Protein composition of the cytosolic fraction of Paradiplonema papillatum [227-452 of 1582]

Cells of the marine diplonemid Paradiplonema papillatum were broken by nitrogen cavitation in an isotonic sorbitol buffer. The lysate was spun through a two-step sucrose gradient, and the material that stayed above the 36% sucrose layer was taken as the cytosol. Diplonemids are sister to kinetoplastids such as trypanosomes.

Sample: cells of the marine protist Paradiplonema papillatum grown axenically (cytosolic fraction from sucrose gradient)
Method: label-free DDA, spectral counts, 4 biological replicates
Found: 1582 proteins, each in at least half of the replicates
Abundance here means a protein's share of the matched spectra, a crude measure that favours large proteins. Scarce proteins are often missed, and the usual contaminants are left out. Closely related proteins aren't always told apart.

| rank | id | description | amount (ppm) |
| --- | --- | --- | --- |
| 227 | DIPPA_16031.mRNA.1 | hypothetical protein | 1200 |
| 228 | DIPPA_22287.mRNA.1 |  | 1200 |
| 229 | DIPPA_02835.mRNA.1 | Eukaryotic translation initiation factor 3 subunit A | 1200 |
| 230 | DIPPA_23040.mRNA.1 |  | 1200 |
| 231 | DIPPA_20627.mRNA.1 | Apoptosis inhibitor 5-like protein API5 | 1200 |
| 232 | DIPPA_21666.mRNA.1 |  | 1200 |
| 233 | DIPPA_20613.mRNA.1 | hypothetical protein | 1200 |
| 234 | DIPPA_28917.mRNA.1 | Argininosuccinate synthase | 1200 |
| 235 | DIPPA_27907.mRNA.1 | Superoxide dismutase | 1200 |
| 236 | DIPPA_04508.mRNA.1 | Putative K(+)-stimulated pyrophosphate-energized sodium pump | 1200 |
| 237 | DIPPA_18714.mRNA.1 |  | 1200 |
| 238 | DIPPA_26908.mRNA.1 | hypothetical protein | 1200 |
| 239 | DIPPA_21889.mRNA.1 | TNF receptor-associated protein 1 homolog mitochondrial | 1200 |
| 240 | DIPPA_31725.mRNA.1 | Pyruvate dehydrogenase E1 component | 1200 |
| 241 | DIPPA_12115.mRNA.1 | hypothetical protein | 1200 |
| 242 | DIPPA_21414.mRNA.1 | Major vault protein | 1200 |
| 243 | DIPPA_02040.mRNA.1 | hypothetical protein TraAM80_06864 | 1200 |
| 244 | DIPPA_07350.mRNA.1 |  | 1200 |
| 245 | DIPPA_30300.mRNA.1 | 40S ribosomal protein S6 | 1200 |
| 246 | DIPPA_23705.mRNA.1 | hypothetical protein | 1200 |
| 247 | DIPPA_15714.mRNA.1 | Regulator of nonsense transcripts 1 homolog | 1200 |
| 248 | DIPPA_13681.mRNA.1 | Succinyl-CoA ligase subunit beta | 1200 |
| 249 | DIPPA_30675.mRNA.1 |  | 1200 |
| 250 | DIPPA_02413.mRNA.1 |  | 1200 |
| 251 | DIPPA_16986.mRNA.1 | CBL-interacting protein kinase 23 | 1100 |
| 252 | DIPPA_06235.mRNA.1 | Protein elav | 1100 |
| 253 | DIPPA_30670.mRNA.1 |  | 1100 |
| 254 | DIPPA_09334.mRNA.1 | 60S ribosomal protein L14-A | 1100 |
| 255 | DIPPA_26237.mRNA.1 | Nuclear transport factor 2 | 1100 |
| 256 | DIPPA_24119.mRNA.1 | Pyruvate phosphate dikinase | 1100 |
| 257 | DIPPA_13603.mRNA.1 | 60S ribosomal protein L35-3 | 1100 |
| 258 | DIPPA_22280.mRNA.1 | Luminal-binding protein 4 | 1100 |
| 259 | DIPPA_28765.mRNA.1 |  | 1100 |
| 260 | DIPPA_27868.mRNA.1 |  | 1100 |
| 261 | DIPPA_24421.mRNA.1 | Eukaryotic translation initiation factor 3 subunit E | 1100 |
| 262 | DIPPA_26007.mRNA.1 | Proteasome subunit alpha type-7 | 1100 |
| 263 | DIPPA_24880.mRNA.1 | 40S ribosomal protein S18 | 1100 |
| 264 | DIPPA_24500.mRNA.1 | Probable glutamate--tRNA ligase cytoplasmic | 1100 |
| 265 | DIPPA_06896.mRNA.1 | Protein decapping 5 | 1100 |
| 266 | DIPPA_08246.mRNA.1 | hypothetical protein | 1100 |
| 267 | DIPPA_05398.mRNA.1 |  | 1100 |
| 268 | DIPPA_12515.mRNA.1 | Small glutamine-rich tetratricopeptide repeat-containing protein | 1100 |
| 269 | DIPPA_06714.mRNA.1 | hypothetical protein | 1100 |
| 270 | DIPPA_15780.mRNA.1 | Proteasome subunit alpha type-6 | 1100 |
| 271 | DIPPA_02112.mRNA.1 | Stress-induced-phosphoprotein 1 | 1000 |
| 272 | DIPPA_12869.mRNA.1 | hypothetical protein | 1000 |
| 273 | DIPPA_22642.mRNA.1 |  | 1000 |
| 274 | DIPPA_19854.mRNA.1 | Uncharacterized protein C458.02c | 1000 |
| 275 | DIPPA_26423.mRNA.1 | Inosine-5'-monophosphate dehydrogenase | 1000 |
| 276 | DIPPA_34873.mRNA.1 | 14-3-3 protein 2 | 1000 |
| 277 | DIPPA_26691.mRNA.1 |  | 1000 |
| 278 | DIPPA_26141.mRNA.1 |  | 1000 |
| 279 | DIPPA_12062.mRNA.1 |  | 1000 |
| 280 | DIPPA_06388.mRNA.1 | Eukaryotic translation initiation factor 5A-3 | 1000 |
| 281 | DIPPA_17896.mRNA.1 | hypothetical protein | 1000 |
| 282 | DIPPA_03985.mRNA.1 | Phosphoribosylformylglycinamidine synthase | 1000 |
| 283 | DIPPA_31912.mRNA.1 | hypothetical protein | 1000 |
| 284 | DIPPA_25752.mRNA.1 | hypothetical protein | 1000 |
| 285 | DIPPA_29368.mRNA.1 | Cysteine synthase chloroplastic/chromoplastic | 1000 |
| 286 | DIPPA_25346.mRNA.1 | Acyl-CoA-binding protein | 1000 |
| 287 | DIPPA_02118.mRNA.1 | hypothetical protein | 1000 |
| 288 | DIPPA_15560.mRNA.1 | Propionyl-CoA carboxylase beta chain | 1000 |
| 289 | DIPPA_18813.mRNA.1 | Eukaryotic translation initiation factor 2 subunit alpha | 1000 |
| 290 | DIPPA_07446.mRNA.1 | hypothetical protein Tco025E_06130 | 1000 |
| 291 | DIPPA_21498.mRNA.1 | 40S ribosomal protein S17-3 | 1000 |
| 292 | DIPPA_01787.mRNA.1 | Importin subunit alpha-4 | 1000 |
| 293 | DIPPA_20329.mRNA.1 | hypothetical protein | 1000 |
| 294 | DIPPA_03615.mRNA.1 | Nitrile-specifier protein 5 | 1000 |
| 295 | DIPPA_12898.mRNA.1 | Probable proteasome subunit beta type-1 | 1000 |
| 296 | DIPPA_18234.mRNA.1 |  | 980 |
| 297 | DIPPA_22788.mRNA.1 |  | 980 |
| 298 | DIPPA_14260.mRNA.1 |  | 980 |
| 299 | DIPPA_16038.mRNA.1 | Guanosine nucleotide diphosphate dissociation inhibitor 2 | 980 |
| 300 | DIPPA_07150.mRNA.1 | Eukaryotic translation initiation factor 3 subunit I | 980 |
| 301 | DIPPA_07473.mRNA.1 | hypothetical protein | 980 |
| 302 | DIPPA_00430.mRNA.1 | Heat shock protein homolog SSE1 | 980 |
| 303 | DIPPA_01165.mRNA.1 | hypothetical protein | 980 |
| 304 | DIPPA_14401.mRNA.1 | hypothetical protein | 960 |
| 305 | DIPPA_02278.mRNA.2 | Cullin-associated NEDD8-dissociated protein 1 | 960 |
| 306 | DIPPA_34509.mRNA.1 |  | 960 |
| 307 | DIPPA_06897.mRNA.1 | Aminopeptidase M1 | 960 |
| 308 | DIPPA_23822.mRNA.1 | Sorbitol dehydrogenase | 960 |
| 309 | DIPPA_08524.mRNA.1 |  | 960 |
| 310 | DIPPA_26593.mRNA.1 | Eukaryotic peptide chain release factor GTP-binding subunit | 960 |
| 311 | DIPPA_23738.mRNA.1 |  | 960 |
| 312 | DIPPA_10743.mRNA.1 | hypothetical protein | 960 |
| 313 | DIPPA_08251.mRNA.1 | Ketol-acid reductoisomerase mitochondrial | 950 |
| 314 | DIPPA_32710.mRNA.1 | hypothetical protein | 950 |
| 315 | DIPPA_15584.mRNA.1 | ABC transporter F family member 1 | 940 |
| 316 | DIPPA_07302.mRNA.1 | Bifunctional protein FolD 2 | 940 |
| 317 | DIPPA_28257.mRNA.1 |  | 930 |
| 318 | DIPPA_26119.mRNA.1 |  | 920 |
| 319 | DIPPA_06816.mRNA.1 | TPR repeat-containing thioredoxin TDX | 920 |
| 320 | DIPPA_04824.mRNA.1 |  | 920 |
| 321 | DIPPA_35326.mRNA.1 |  | 920 |
| 322 | DIPPA_08118.mRNA.1 | Eukaryotic translation initiation factor 5 | 920 |
| 323 | DIPPA_05004.mRNA.1 | Acetyl-CoA carboxylase | 920 |
| 324 | DIPPA_32745.mRNA.1 | Aspartyl aminopeptidase 4 | 920 |
| 325 | DIPPA_15177.mRNA.1 |  | 920 |
| 326 | DIPPA_12128.mRNA.1 | hypothetical protein | 910 |
| 327 | DIPPA_24260.mRNA.1 | Sex-lethal homolog | 910 |
| 328 | DIPPA_04470.mRNA.1 |  | 910 |
| 329 | DIPPA_31883.mRNA.1 | Ubiquitin-conjugating enzyme E2-16 kDa | 900 |
| 330 | DIPPA_23253.mRNA.1 |  | 900 |
| 331 | DIPPA_11432.mRNA.1 | kinesin | 900 |
| 332 | DIPPA_26814.mRNA.1 | 2 3-bisphosphoglycerate-independent phosphoglycerate mutase | 900 |
| 333 | DIPPA_08085.mRNA.1 | hypothetical protein | 900 |
| 334 | DIPPA_16419.mRNA.1 | Major vault protein | 900 |
| 335 | DIPPA_34756.mRNA.1 | Methylenetetrahydrofolate reductase 2 | 890 |
| 336 | DIPPA_07348.mRNA.1 | 60S ribosomal protein L16-A | 890 |
| 337 | DIPPA_30110.mRNA.1 | Alpha-aminoadipic semialdehyde synthase | 890 |
| 338 | DIPPA_06331.mRNA.1 |  | 870 |
| 339 | DIPPA_02089.mRNA.1 |  | 870 |
| 340 | DIPPA_35140.mRNA.1 | Aldose 1-epimerase | 870 |
| 341 | DIPPA_02950.mRNA.1 |  | 870 |
| 342 | DIPPA_01521.mRNA.1 | 25 kDa elongation factor 1-beta | 870 |
| 343 | DIPPA_14072.mRNA.1 |  | 870 |
| 344 | DIPPA_30382.mRNA.1 |  | 870 |
| 345 | DIPPA_30772.mRNA.1 |  | 870 |
| 346 | DIPPA_18549.mRNA.1 | SCF ubiquitin ligase complex protein SKP1a | 870 |
| 347 | DIPPA_27160.mRNA.1 |  | 850 |
| 348 | DIPPA_00848.mRNA.1 | V-type proton ATPase subunit C | 850 |
| 349 | DIPPA_12943.mRNA.1 |  | 850 |
| 350 | DIPPA_20017.mRNA.1 | Polypyrimidine tract-binding protein homolog 3 | 850 |
| 351 | DIPPA_27716.mRNA.1 | DNA-binding protein HEXBP | 850 |
| 352 | DIPPA_28163.mRNA.1 | Probable valine--tRNA ligase cytoplasmic | 850 |
| 353 | DIPPA_09663.mRNA.1 | 60S ribosomal protein L34 | 830 |
| 354 | DIPPA_31694.mRNA.1 | BTB/POZ domain-containing protein At2g30600 | 830 |
| 355 | DIPPA_04618.mRNA.1 | Diaminopimelate decarboxylase | 830 |
| 356 | DIPPA_27283.mRNA.1 | D-3-phosphoglycerate dehydrogenase | 830 |
| 357 | DIPPA_28515.mRNA.1 | hypothetical protein | 820 |
| 358 | DIPPA_14231.mRNA.1 | Proteasome subunit alpha type-2 | 820 |
| 359 | DIPPA_31523.mRNA.1 | V-type proton ATPase subunit E | 810 |
| 360 | DIPPA_09940.mRNA.1 |  | 810 |
| 361 | DIPPA_04467.mRNA.1 | Serine--tRNA ligase | 810 |
| 362 | DIPPA_29124.mRNA.1 | Aqualysin-1 | 810 |
| 363 | DIPPA_24329.mRNA.1 | Tyrosine aminotransferase | 800 |
| 364 | DIPPA_30438.mRNA.1 | 2-amino-3-ketobutyrate coenzyme A ligase | 800 |
| 365 | DIPPA_19147.mRNA.1 | Transportin-1 | 800 |
| 366 | DIPPA_01497.mRNA.1 | hypothetical protein | 800 |
| 367 | DIPPA_28314.mRNA.1 | Tyrosine--tRNA ligase 2, cytoplasmic | 800 |
| 368 | DIPPA_25074.mRNA.1 | Saccharopine dehydrogenase | 800 |
| 369 | DIPPA_03130.mRNA.1 |  | 800 |
| 370 | DIPPA_11695.mRNA.1 |  | 800 |
| 371 | DIPPA_11523.mRNA.1 |  | 790 |
| 372 | DIPPA_21495.mRNA.1 | GrpE protein homolog mitochondrial | 790 |
| 373 | DIPPA_26292.mRNA.1 | Histone H2B.1 | 790 |
| 374 | DIPPA_12058.mRNA.1 | hypothetical protein | 790 |
| 375 | DIPPA_21434.mRNA.1 | Ubiquitin-like modifier-activating enzyme 1 | 790 |
| 376 | DIPPA_11061.mRNA.1 |  | 790 |
| 377 | DIPPA_11895.mRNA.1 | Glycine--tRNA ligase | 790 |
| 378 | DIPPA_18431.mRNA.1 |  | 780 |
| 379 | DIPPA_15568.mRNA.1 |  | 780 |
| 380 | DIPPA_05595.mRNA.1 | Serine/threonine-protein kinase AFC2 | 780 |
| 381 | DIPPA_17707.mRNA.1 | ABC transporter E family member 2 | 780 |
| 382 | DIPPA_19936.mRNA.1 | hypothetical protein | 780 |
| 383 | DIPPA_19588.mRNA.1 | Probable enoyl-CoA hydratase echA8 | 780 |
| 384 | DIPPA_07221.mRNA.1 | Uncharacterized protein At2g34160 | 760 |
| 385 | DIPPA_21447.mRNA.1 | Protein couch potato | 760 |
| 386 | DIPPA_03199.mRNA.1 | Group 1 truncated hemoglobin GlbN | 760 |
| 387 | DIPPA_16808.mRNA.1 | Beta-hexosaminidase 1 | 760 |
| 388 | DIPPA_00104.mRNA.1 | Adenylyl cyclase-associated protein | 760 |
| 389 | DIPPA_08935.mRNA.1 | Inositol-3-phosphate synthase | 760 |
| 390 | DIPPA_12955.mRNA.1 | Protein phosphatase 2C | 760 |
| 391 | DIPPA_26661.mRNA.1 |  | 760 |
| 392 | DIPPA_32619.mRNA.1 |  | 760 |
| 393 | DIPPA_17448.mRNA.1 | High mobility group B protein 13 | 760 |
| 394 | DIPPA_26290.mRNA.1 |  | 760 |
| 395 | DIPPA_21838.mRNA.1 | Probable electron transfer flavoprotein subunit alpha mitochondrial | 760 |
| 396 | DIPPA_09002.mRNA.1 | Nucleolar protein 58 | 740 |
| 397 | DIPPA_03408.mRNA.1 | hypothetical protein | 740 |
| 398 | DIPPA_28018.mRNA.1 | FK506-binding protein 4 | 740 |
| 399 | DIPPA_28415.mRNA.1 | Protein psi1 | 740 |
| 400 | DIPPA_32788.mRNA.1 | Superoxide dismutase | 740 |
| 401 | DIPPA_24210.mRNA.1 | Homogentisate 1 2-dioxygenase | 740 |
| 402 | DIPPA_06429.mRNA.1 |  | 740 |
| 403 | DIPPA_00903.mRNA.1 | Cruzipain | 740 |
| 404 | DIPPA_26172.mRNA.1 | Cytosolic isocitrate dehydrogenase | 740 |
| 405 | DIPPA_25824.mRNA.1 | Eukaryotic translation initiation factor 3 subunit C | 740 |
| 406 | DIPPA_01692.mRNA.1 | Histidinol dehydrogenase | 740 |
| 407 | DIPPA_17497.mRNA.1 | 60S ribosomal protein L17 | 740 |
| 408 | DIPPA_27234.mRNA.1 |  | 740 |
| 409 | DIPPA_19400.mRNA.1 | hypothetical protein | 740 |
| 410 | DIPPA_04483.mRNA.1 | Aspartate--tRNA ligase cytoplasmic | 740 |
| 411 | DIPPA_01837.mRNA.1 | Chaperone protein DnaK | 720 |
| 412 | DIPPA_28807.mRNA.1 | hypothetical protein | 720 |
| 413 | DIPPA_29035.mRNA.1 | 26S protease regulatory subunit 7 | 720 |
| 414 | DIPPA_04565.mRNA.1 | Cys-Gly metallodipeptidase DUG1 | 720 |
| 415 | DIPPA_29025.mRNA.1 | Probable nucleoredoxin 1 | 720 |
| 416 | DIPPA_22075.mRNA.1 |  | 720 |
| 417 | DIPPA_04328.mRNA.1 |  | 720 |
| 418 | DIPPA_03248.mRNA.1 | hypothetical protein | 720 |
| 419 | DIPPA_13634.mRNA.1 | 60S ribosomal protein L30 | 720 |
| 420 | DIPPA_04440.mRNA.1 | Protein sum2 | 720 |
| 421 | DIPPA_03494.mRNA.1 | hypothetical protein | 720 |
| 422 | DIPPA_13491.mRNA.1 |  | 720 |
| 423 | DIPPA_14349.mRNA.1 | 3-hydroxyanthranilate 3 4-dioxygenase | 720 |
| 424 | DIPPA_31510.mRNA.1 |  | 720 |
| 425 | DIPPA_27157.mRNA.1 | Methylcrotonoyl-CoA carboxylase subunit alpha mitochondrial | 720 |
| 426 | DIPPA_08739.mRNA.1 | Eukaryotic translation initiation factor 3 subunit D | 700 |
| 427 | DIPPA_19270.mRNA.1 |  | 700 |
| 428 | DIPPA_22579.mRNA.1 | Importin subunit beta-3 | 700 |
| 429 | DIPPA_01255.mRNA.1 |  | 700 |
| 430 | DIPPA_07694.mRNA.1 | Cold shock domain-containing protein 4 | 700 |
| 431 | DIPPA_16539.mRNA.1 |  | 700 |
| 432 | DIPPA_10225.mRNA.1 | Sex-lethal homolog | 700 |
| 433 | DIPPA_11655.mRNA.1 | Ubiquitin-activating enzyme E1 2 | 700 |
| 434 | DIPPA_00509.mRNA.1 | Bifunctional aspartokinase/homoserine dehydrogenase 2 chloroplastic | 700 |
| 435 | TR116518__c3_g1_i1__m.27004 | #MITO 0 #PFAM PF01053.15 Cys_Met_Meta_PP Cys/Met metabolism PLP-dependent enzyme | 690 |
| 436 | DIPPA_02225.mRNA.1 | hypothetical protein | 690 |
| 437 | DIPPA_30398.mRNA.1 | hypothetical protein | 690 |
| 438 | DIPPA_34621.mRNA.1 | 60S ribosomal protein L22 | 690 |
| 439 | DIPPA_01624.mRNA.1 | Threonine--tRNA ligase cytoplasmic | 680 |
| 440 | DIPPA_32825.mRNA.1 | Probable histone H2A.4 | 680 |
| 441 | DIPPA_60679.mRNA.1 |  | 680 |
| 442 | DIPPA_33802.mRNA.1 | Proteasome subunit alpha type-3 | 680 |
| 443 | DIPPA_24265.mRNA.1 |  | 680 |
| 444 | DIPPA_35546.mRNA.1 | Probable glutathione S-transferase 6 | 680 |
| 445 | DIPPA_09227.mRNA.1 | hypothetical protein | 670 |
| 446 | DIPPA_11830.mRNA.1 | Putative NADP-dependent oxidoreductase YfmJ | 670 |
| 447 | DIPPA_06693.mRNA.1 | 26S protease regulatory subunit 10B homolog A | 670 |
| 448 | DIPPA_07729.mRNA.1 | Protein phosphatase PP2A regulatory subunit A | 670 |
| 449 | DIPPA_26684.mRNA.1 | 60S ribosomal protein L13 | 670 |
| 450 | DIPPA_25060.mRNA.1 | Probable ornithine aminotransferase | 660 |
| 451 | DIPPA_21828.mRNA.1 | Glutamine--tRNA ligase | 660 |
| 452 | DIPPA_04500.mRNA.1 | Putative nucleosome assembly protein C364.06 | 660 |